Human serum proteins bound to Chlamydia trachomatis L2 elementary bodies after normal versus heat-inactivated serum

Purified elementary bodies, the infectious extracellular form of Chlamydia trachomatis serovar L2, were incubated for 30 minutes in human serum from donors without antibodies to the bacterium. They were then washed and analysed for the human proteins that remained attached. Heating serum to 56 °C destroys complement activity while leaving most other serum proteins intact, so comparing normal with heat-inactivated serum shows which bound proteins depend on an active complement cascade. Only human proteins were searched for, so bacterial proteins are not reported.

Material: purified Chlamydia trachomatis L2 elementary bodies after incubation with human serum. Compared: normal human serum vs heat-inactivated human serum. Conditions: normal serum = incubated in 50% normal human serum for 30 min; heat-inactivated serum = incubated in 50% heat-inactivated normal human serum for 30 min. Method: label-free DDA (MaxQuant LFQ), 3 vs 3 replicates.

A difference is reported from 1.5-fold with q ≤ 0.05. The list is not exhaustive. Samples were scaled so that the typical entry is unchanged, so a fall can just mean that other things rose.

Of 80 proteins compared, 23 were higher and 8 lower in “normal serum” than in “heat-inactivated serum”.

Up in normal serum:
{"gene": "FN1", "protein id": "P02751", "description": "Fibronectin", "fold change": "290-fold", "same direction in": "3/3", "q": "4e-06"}
{"gene": "C3", "protein id": "P01024", "description": "Complement C3", "fold change": "160-fold", "same direction in": "3/3", "q": "6e-09"}
{"gene": "C4B", "protein id": "P0C0L5", "description": "Complement C4-B", "fold change": "90-fold", "same direction in": "3/3", "q": "3e-08"}
{"gene": "CLU", "protein id": "P10909", "description": "Clusterin", "fold change": "10-fold", "same direction in": "3/3", "q": "4e-06"}
{"gene": "F2", "protein id": "P00734", "description": "Prothrombin", "fold change": "3.7-fold", "same direction in": "3/3", "q": 0.009}
{"gene": "TLN1", "protein id": "Q9Y490", "description": "Talin-1", "fold change": "3.2-fold", "same direction in": "3/3", "q": 0.002}
{"gene": "VTN", "protein id": "P04004", "description": "Vitronectin", "fold change": "2.8-fold", "same direction in": "3/3", "q": "2e-05"}
{"gene": "HBA1", "protein id": "P69905", "description": "Hemoglobin subunit alpha", "fold change": "2.8-fold", "same direction in": "3/3", "q": 0.001}
{"gene": "HRG", "protein id": "P04196", "description": "Histidine-rich glycoprotein", "fold change": "2.7-fold", "same direction in": "3/3", "q": "4e-05"}
{"gene": "HBB", "protein id": "P68871", "description": "Hemoglobin subunit beta", "fold change": "2.3-fold", "same direction in": "3/3", "q": "5e-05"}
{"gene": "SERPINA3", "protein id": "P01011", "description": "Alpha-1-antichymotrypsin", "fold change": "1.9-fold", "same direction in": "3/3", "q": 0.0001}

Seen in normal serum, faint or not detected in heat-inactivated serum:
{"gene": "C9", "protein id": "P02748", "protein name": "Complement component C9", "replicates detected": "3/3"}
{"gene": "C5", "protein id": "P01031", "protein name": "Complement C5", "replicates detected": "3/3"}
{"gene": "CFP", "protein id": "P27918", "protein name": "Properdin", "replicates detected": "3/3"}
{"gene": "C8G", "protein id": "P07360", "protein name": "Complement component C8 gamma chain", "replicates detected": "3/3"}
{"gene": "C7", "protein id": "P10643", "protein name": "Complement component C7", "replicates detected": "3/3"}
{"gene": "C4A", "protein id": "P0C0L4", "protein name": "Complement C4-A", "replicates detected": "3/3"}
{"gene": "C6", "protein id": "P13671", "protein name": "Complement component C6", "replicates detected": "3/3"}
{"gene": "C8B", "protein id": "P07358", "protein name": "Complement component C8 beta chain", "replicates detected": "3/3"}
{"gene": "C8A", "protein id": "P07357", "protein name": "Complement component C8 alpha chain", "replicates detected": "3/3"}
{"gene": "CFB", "protein id": "P00751", "protein name": "Complement factor B", "replicates detected": "3/3"}
{"gene": "KNG1", "protein id": "P01042", "protein name": "Kininogen-1", "replicates detected": "3/3"}
{"gene": "APOE", "protein id": "P02649", "protein name": "Apolipoprotein E", "replicates detected": "3/3"}

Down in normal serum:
{"gene": "IGHM", "accession": "P01871", "protein": "Immunoglobulin heavy constant mu", "fold change": "6-fold", "same direction in": "2/2", "q": 0.008}
{"gene": "TF", "accession": "P02787", "protein": "Serotransferrin", "fold change": "5.1-fold", "same direction in": "2/2", "q": "5e-05"}
{"gene": "H3C15", "accession": "Q71DI3", "protein": "Histone H3.2", "fold change": "2.9-fold", "same direction in": "3/3", "q": 0.001}
{"gene": "APOH", "accession": "P02749", "protein": "Beta-2-glycoprotein 1", "fold change": "2.8-fold", "same direction in": "3/3", "q": "5e-05"}
{"gene": "PLG", "accession": "P00747", "protein": "Plasminogen", "fold change": "2.7-fold", "same direction in": "3/3", "q": 0.002}
{"gene": "ITIH2", "accession": "P19823", "protein": "Inter-alpha-trypsin inhibitor heavy chain H2", "fold change": "2.1-fold", "same direction in": "2/2", "q": 0.004}
{"gene": "SERPING1", "accession": "P05155", "protein": "Plasma protease C1 inhibitor", "fold change": "1.9-fold", "same direction in": "2/2", "q": 0.001}
{"gene": "ANXA2", "accession": "P07355", "protein": "Annexin A2", "fold change": "1.6-fold", "same direction in": "3/3", "q": 0.004}

The terminal pathway components C5, C6, C7, C8 (alpha, beta and gamma chains) and C9 were detected only after normal serum, pointing to assembly of the membrane attack complex on the bacterial surface. So were the alternative pathway proteins factor B and properdin. C3 and C4 were also far more abundant, alongside the complement regulators clusterin and vitronectin, while IgM and transferrin were lower.